Title: Plasma membrane-enriched proteome of human NGP neuroblastoma cells (1 to 260 of 5474)

NGP is a MYCN-amplified human neuroblastoma cell line. Membranes were isolated from homogenised cells by sucrose density-gradient ultracentrifugation to enrich plasma membrane proteins. The study sought cell surface proteins that could be exploited as immunotherapy targets.

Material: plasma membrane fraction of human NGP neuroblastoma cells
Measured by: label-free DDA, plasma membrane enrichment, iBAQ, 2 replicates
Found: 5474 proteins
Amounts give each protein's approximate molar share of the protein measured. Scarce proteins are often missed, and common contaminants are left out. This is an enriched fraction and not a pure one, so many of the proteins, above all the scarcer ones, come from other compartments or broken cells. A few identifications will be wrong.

ACTG1: 30000 ppm, known location: cytoplasm and cytoskeleton; RAP1B/RAP1BL: 20000 ppm, known location: cell membrane and cytoplasm; NPM1: 19000 ppm, known location: nucleus and nucleolus; GNB1: 17000 ppm; TUBA1B: 13000 ppm, known location: cytoplasm and cytoskeleton; H4C1: 13000 ppm, known location: nucleus and chromosome; H3C1/H3-4: 11000 ppm, known location: nucleus and chromosome; GAPDH: 11000 ppm, known location: cytoplasm and cytosol; H2AC7/H2AC14/H2AC12/…: 9800 ppm, known location: nucleus and chromosome; H2BC14/H2BC15/H2BC9/…: 7100 ppm, known location: nucleus and chromosome; EEF1A2: 6700 ppm, known location: endoplasmic reticulum; CFL1: 6400 ppm, known location: nucleus and cytoplasm; TUBB2B: 6300 ppm, known location: cytoplasm and cytoskeleton; RPL19: 5800 ppm, known location: cytoplasm; PPIA: 5500 ppm, known location: cytoplasm and secreted; ENO1: 5500 ppm, known location: cytoplasm and cell membrane; CCT2: 5400 ppm, known location: cytoplasm.
RPS8: 5200 ppm, known location: cytoplasm and membrane; RPL35: 5000 ppm, known location: cytoplasm; PDIA3: 5000 ppm, known location: endoplasmic reticulum and melanosome; EIF5A/EIF5AL1: 4900 ppm, known location: cytoplasm and nucleus; HNRNPA1: 4700 ppm, known location: nucleus and cytoplasm; RPL10: 4500 ppm, known location: cytoplasm; HNRNPA2B1: 4200 ppm, known location: nucleus and nucleoplasm; EEF1A1/EEF1A1P5: 4200 ppm, known location: cytoplasm and nucleus; HSP90B1: 4000 ppm, known location: endoplasmic reticulum and sarcoplasmic reticulum lumen; HSPA5: 4000 ppm, known location: endoplasmic reticulum and melanosome; HSP90AB1: 4000 ppm, known location: cytoplasm and melanosome; RPL22: 4000 ppm, known location: cytoplasm; RPL9: 3800 ppm, known location: cytoplasm; ATP5F1B: 3800 ppm, known location: mitochondrion; RPL17: 3700 ppm, known location: cytoplasm; RPL3: 3600 ppm, known location: nucleus and nucleolus; RPL4: 3500 ppm, known location: cytoplasm.
LAMTOR5: 3400 ppm, known location: lysosome and cytoplasm; GNG4: 3400 ppm, known location: cell membrane; RPL8: 3400 ppm, known location: cytoplasm; RAB7A: 3300 ppm, known location: cytoplasmic vesicle and phagosome membrane; RPL18: 3300 ppm, known location: cytoplasm and cytosol; RPS6: 3300 ppm, known location: cytoplasm and nucleus; SCARB2: 3300 ppm, known location: lysosome; PKM: 3200 ppm, known location: cytoplasm and nucleus; YWHAE: 3200 ppm, known location: nucleus and cytoplasm; LAMTOR4: 3100 ppm, known location: lysosome; RPS14: 3100 ppm, known location: cytoplasm and nucleus; RPS27: 3000 ppm, known location: cytoplasm and nucleus; PRDX1: 3000 ppm, known location: cytoplasm and melanosome; RPL12: 3000 ppm, known location: cytoplasm; RPL36: 2900 ppm, known location: cytoplasm and cytosol; ATP6V1B2: 2900 ppm, known location: apical cell membrane and melanosome; LAMTOR1: 2900 ppm, known location: lysosome and late endosome membrane.
VDAC2: 2800 ppm, known location: mitochondrion and membrane; CANX: 2800 ppm, known location: endoplasmic reticulum and mitochondrion; RPL5: 2700 ppm, known location: cytoplasm and nucleus; ALDOA: 2700 ppm, known location: cytoplasm and myofibril; HNRNPK: 2600 ppm, known location: cytoplasm and nucleus; UCHL1: 2600 ppm, known location: cytoplasm and endoplasmic reticulum; PTBP1: 2600 ppm, known location: nucleus; VDAC1: 2500 ppm, known location: mitochondrion and cell membrane; RPLP1: 2500 ppm; CKB: 2500 ppm, known location: cytoplasm and cytosol; ATP6V1A: 2500 ppm, known location: cytoplasm and cytosol; RPL27A: 2500 ppm, known location: cytoplasm; HSPA8: 2500 ppm, known location: cytoplasm and melanosome; FLOT1: 2500 ppm, known location: cell membrane and endosome; DIABLO: 2500 ppm, known location: mitochondrion and cytoplasm; YWHAZ: 2500 ppm, known location: cytoplasm and melanosome; PDIA6: 2400 ppm, known location: endoplasmic reticulum and cell membrane.
HSP90AA1: 2400 ppm, known location: nucleus and cytoplasm; BSG: 2400 ppm, known location: melanosome and cell membrane; RPL10A: 2400 ppm, known location: cytoplasm; TUBB: 2400 ppm, known location: cytoplasm and cytoskeleton; SLC25A6: 2300 ppm, known location: mitochondrion and membrane; BASP1: 2300 ppm, known location: cell membrane and cell projection; ATP2A2: 2300 ppm, known location: endoplasmic reticulum and sarcoplasmic reticulum membrane; CALM3/CALM2/CALM1: 2300 ppm, known location: cytoplasm and cytoskeleton; COMT: 2300 ppm, known location: cytoplasm and cell membrane; GNB2: 2300 ppm, known location: cytoplasm and perinuclear region; YWHAG: 2300 ppm, known location: cytoplasm and cytosol; RPL23A: 2300 ppm, known location: cytoplasm and nucleus; RPN2: 2200 ppm, known location: endoplasmic reticulum; RPL14: 2200 ppm, known location: cytoplasm; NME2/NME2P1: 2200 ppm, known location: cytoplasm and cell projection; CALU: 2200 ppm, known location: endoplasmic reticulum and Golgi; PHB1: 2200 ppm, known location: mitochondrion and nucleus.
RPL37A: 2200 ppm, known location: cytoplasm; CCT7: 2200 ppm, known location: cytoplasm; RPL7: 2200 ppm, known location: cytoplasm; ARL8B: 2200 ppm, known location: late endosome membrane and lysosome; HNRNPD: 2200 ppm, known location: nucleus and cytoplasm; RPS2: 2100 ppm, known location: cytoplasm and nucleus; RPS23: 2100 ppm, known location: cytoplasm and cytosol; CCT5: 2100 ppm, known location: cytoplasm and cytoskeleton; RPS5: 2100 ppm, known location: cytoplasm and nucleus; RPS7: 2100 ppm, known location: cytoplasm and cytoskeleton; RPS25: 2100 ppm, known location: cytoplasm; ATP5F1A: 2100 ppm, known location: mitochondrion and cell membrane; RPL29: 2100 ppm, known location: cytoplasm; RPS20: 2000 ppm, known location: cytoplasm; ANXA6: 2000 ppm, known location: cytoplasm and melanosome; ATP6V0D1: 2000 ppm, known location: membrane and lysosome; PFN1: 1900 ppm, known location: cytoplasm and cytoskeleton.
RPLP0/RPLP0P6: 1900 ppm, known location: nucleus and cytoplasm; RPL35A: 1900 ppm, known location: cytoplasm; RPS12: 1900 ppm, known location: cytoplasm and nucleus; SPCS1: 1900 ppm, known location: endoplasmic reticulum; RPS3A: 1900 ppm, known location: cytoplasm and nucleus; GNAO1: 1900 ppm, known location: cell membrane and membrane; RPL18A: 1900 ppm, known location: cytoplasm; FAU: 1800 ppm, known location: cytoplasm and nucleus; HNRNPL: 1800 ppm, known location: nucleus and nucleoplasm; SLC1A5: 1800 ppm, known location: cell membrane and melanosome; GANAB: 1800 ppm, known location: endoplasmic reticulum and Golgi; PPT1: 1800 ppm, known location: lysosome and secreted; RAB5C: 1800 ppm, known location: cell membrane and early endosome membrane; ATP1A1: 1700 ppm, known location: cell membrane and basolateral cell membrane; RPL30: 1700 ppm, known location: cytoplasm; RPS11: 1700 ppm, known location: cytoplasm and nucleus; RPS15: 1700 ppm, known location: cytoplasm.
CCT4: 1700 ppm, known location: cytoplasm and melanosome; SCAMP3: 1700 ppm, known location: membrane; HNRNPA3: 1700 ppm, known location: nucleus; RPL23: 1700 ppm, known location: cytoplasm; RPLP2: 1700 ppm; TMEM120B: 1700 ppm, known location: nucleus; TMEM97: 1700 ppm, known location: rough endoplasmic reticulum membrane and nucleus; RPS15A: 1600 ppm, known location: cytoplasm and nucleus; GNG5: 1600 ppm, known location: cell membrane; HNRNPC: 1600 ppm, known location: nucleus; CCT3: 1600 ppm, known location: cytoplasm; RPL7A: 1600 ppm, known location: cytoplasm; RPS28: 1600 ppm, known location: cytoplasm and cytosol; PTMA: 1600 ppm, known location: nucleus; HSD17B12: 1600 ppm, known location: endoplasmic reticulum; HSPA1B/HSPA1A: 1600 ppm, known location: cytoplasm and cytoskeleton; CNIH4: 1600 ppm, known location: membrane and endoplasmic reticulum.
TMED10: 1600 ppm, known location: endoplasmic reticulum and Golgi; GSTP1: 1500 ppm, known location: cytoplasm and mitochondrion; RPL15: 1500 ppm, known location: cytoplasm; RPS24: 1500 ppm, known location: cytoplasm and nucleus; RPS19: 1500 ppm, known location: cytoplasm and nucleus; PRDX4: 1500 ppm, known location: cytoplasm and endoplasmic reticulum; HNRNPA0: 1500 ppm, known location: nucleus; NCL: 1500 ppm, known location: nucleus and nucleolus; HNRNPM: 1500 ppm, known location: nucleus and nucleolus; YWHAQ: 1500 ppm, known location: cytoplasm; CALR: 1500 ppm, known location: endoplasmic reticulum and cytoplasm; RPS4X: 1500 ppm, known location: cytoplasm and nucleus; RAB1A: 1400 ppm, known location: Golgi and endoplasmic reticulum; ACTC1/ACTA1/ACTG2/…: 1400 ppm, known location: cytoplasm and cytoskeleton; HSPD1: 1400 ppm, known location: mitochondrion; RPL34: 1400 ppm, known location: cytoplasm and cytosol; TMED7: 1400 ppm, known location: endoplasmic reticulum and Golgi.
NONO: 1400 ppm, known location: nucleus and nucleolus; HMGB1/HMGB1P1: 1400 ppm, known location: nucleus and chromosome; ASS1: 1400 ppm, known location: cytoplasm and cytosol; PRDX2: 1400 ppm, known location: cytoplasm; GAP43: 1400 ppm, known location: cell membrane and cell projection; RANBP1: 1400 ppm; FLOT2: 1400 ppm, known location: cell membrane and membrane; HNRNPU: 1400 ppm, known location: nucleus and chromosome; SOD1: 1400 ppm, known location: cytoplasm and nucleus; ILF2: 1300 ppm, known location: nucleus and nucleolus; PA2G4: 1300 ppm, known location: cytoplasm and nucleus; TM9SF3: 1300 ppm, known location: membrane; LYN: 1300 ppm, known location: cell membrane and nucleus; PTGES3: 1300 ppm, known location: cytoplasm; RPL6: 1300 ppm, known location: cytoplasm and cytosol; RPN1: 1300 ppm, known location: endoplasmic reticulum and melanosome; RPS29: 1300 ppm, known location: cytoplasm and cytosol.
EEF2: 1300 ppm, known location: cytoplasm and nucleus; CCT8: 1300 ppm, known location: cytoplasm and cytoskeleton; HINT1: 1200 ppm, known location: cytoplasm and nucleus; RAB10: 1200 ppm, known location: cytoplasmic vesicle membrane and Golgi; ATP6V1F: 1200 ppm, known location: cytoplasmic vesicle and secretory vesicle; FSCN1: 1200 ppm, known location: cytoplasm and cytosol; RPS17: 1200 ppm, known location: cytoplasm and nucleus; HNRNPH1: 1200 ppm, known location: nucleus and nucleoplasm; RPS10/RPS10P5: 1200 ppm, known location: cytoplasm and nucleus; TMED2: 1200 ppm, known location: cytoplasmic vesicle membrane and cytoplasmic vesicle; H2AZ2/H2AZ1: 1200 ppm, known location: nucleus and chromosome; RPL27: 1200 ppm, known location: cytoplasm and cytosol; RHOA/RHOC: 1200 ppm, known location: cell membrane and cytoplasm; LDHB: 1200 ppm, known location: cytoplasm and mitochondrion; FKBP3: 1200 ppm, known location: nucleus; EBP: 1200 ppm, known location: endoplasmic reticulum and nucleus; RAB14: 1100 ppm, known location: recycling endosome and early endosome membrane.
LAMTOR3: 1100 ppm, known location: late endosome membrane; VKORC1: 1100 ppm, known location: endoplasmic reticulum; TOMM22: 1100 ppm, known location: mitochondrion; CCT6A: 1100 ppm, known location: cytoplasm; SERPINH1: 1100 ppm, known location: endoplasmic reticulum; RPL11: 1100 ppm, known location: nucleus and nucleolus; BCAP31: 1100 ppm, known location: endoplasmic reticulum; PHB2: 1100 ppm, known location: mitochondrion and cytoplasm; CYB5R3: 1100 ppm, known location: endoplasmic reticulum and mitochondrion; EIF4A1: 1100 ppm, known location: cytoplasm and perinuclear region; ATP6V1E1: 1100 ppm, known location: apical cell membrane and cytoplasmic vesicle; RPL21: 1100 ppm, known location: cytoplasm and cytosol; ERH: 1100 ppm, known location: nucleus; LDHA: 1100 ppm, known location: cytoplasm; ARL6IP1: 1000 ppm, known location: endomembrane system and endoplasmic reticulum; LRRC59: 1000 ppm, known location: microsome membrane and endoplasmic reticulum; ATP6V0A1: 1000 ppm, known location: cytoplasmic vesicle and clathrin-coated vesicle membrane.
MPDU1: 1000 ppm, known location: membrane; EEF1B2: 1000 ppm; TCP1: 1000 ppm, known location: cytoplasm and cytosol; RPL13A: 1000 ppm, known location: cytoplasm; MYO1B: 1000 ppm; XRCC5: 1000 ppm, known location: nucleus and nucleolus; RAC1: 1000 ppm, known location: cell membrane and melanosome; ANP32A: 1000 ppm, known location: nucleus and cytoplasm; HMGB2: 1000 ppm, known location: nucleus and chromosome; RPS3: 1000 ppm, known location: cytoplasm and nucleus; ATP6V1D: 990 ppm, known location: membrane and cytoplasmic vesicle; ALYREF: 990 ppm, known location: nucleus and cytoplasm; SUMO2: 980 ppm, known location: nucleus and pml body; CD81: 980 ppm, known location: cell membrane and basolateral cell membrane; SLC16A1: 980 ppm, known location: cell membrane and basolateral cell membrane; RAB35: 970 ppm, known location: cell membrane and membrane; SPTAN1: 970 ppm, known location: cytoplasm and cytoskeleton.
RAB6A: 970 ppm, known location: Golgi and cytoplasmic vesicle; DHX9: 970 ppm, known location: nucleus and nucleoplasm; RPL24: 950 ppm, known location: cytoplasm; PRPF19: 950 ppm, known location: nucleus and nucleoplasm; NSF: 940 ppm, known location: cytoplasm; SURF4: 940 ppm, known location: endoplasmic reticulum and Golgi; ARHGDIA: 940 ppm, known location: cytoplasm; NAP1L1: 930 ppm, known location: nucleus and melanosome; YWHAB: 930 ppm, known location: cytoplasm and melanosome; SRP9: 930 ppm, known location: cytoplasm; MT-ATP6: 930 ppm, known location: mitochondrion; P4HB: 920 ppm, known location: endoplasmic reticulum and melanosome; GNG2: 920 ppm, known location: cell membrane; RPS13: 920 ppm, known location: cytoplasm and nucleus; PPIB: 910 ppm, known location: virion and endoplasmic reticulum; XRCC6: 910 ppm, known location: nucleus and chromosome; RBBP4: 910 ppm, known location: nucleus and chromosome.
RAN: 910 ppm, known location: nucleus and cytoplasm; NAPA: 910 ppm, known location: cell membrane; TMEM192: 900 ppm, known location: lysosome and late endosome; SEC61B: 890 ppm, known location: endoplasmic reticulum; IPO5: 890 ppm, known location: cytoplasm and nucleus; SET: 880 ppm, known location: cytoplasm and cytosol; CNPY2: 880 ppm, known location: endoplasmic reticulum; GNAI2: 880 ppm, known location: cytoplasm and cytoskeleton; TP53I11: 880 ppm, known location: membrane; PGK1: 870 ppm, known location: cytoplasm and cytosol; DBN1: 870 ppm, known location: cytoplasm and cell projection; SCAMP4: 860 ppm, known location: membrane; SRP14: 860 ppm, known location: cytoplasm; CKAP4: 860 ppm, known location: endoplasmic reticulum and cell membrane; ATP2B1: 860 ppm, known location: cell membrane and basolateral cell membrane; HACD3: 850 ppm, known location: endoplasmic reticulum; GNG12: 850 ppm, known location: cell membrane.
SEC61A1: 850 ppm, known location: endoplasmic reticulum; EPB41: 850 ppm, known location: cytoplasm and cytoskeleton; RPS27A/UBB/UBC: 850 ppm, known location: cytoplasm and nucleus; IARS1: 850 ppm, known location: cytoplasm and cytosol; RPSA: 840 ppm, known location: cell membrane and cytoplasm.

Many cytoplasmic ribosomal proteins, hnRNPs and nucleophosmin rank high, so this fraction carries a sizeable load of ribosomal and nuclear material alongside membrane proteins such as G-protein subunits, SCARB2 and the Ragulator complex. Levels of individual surface proteins should be read with this lower purity in mind.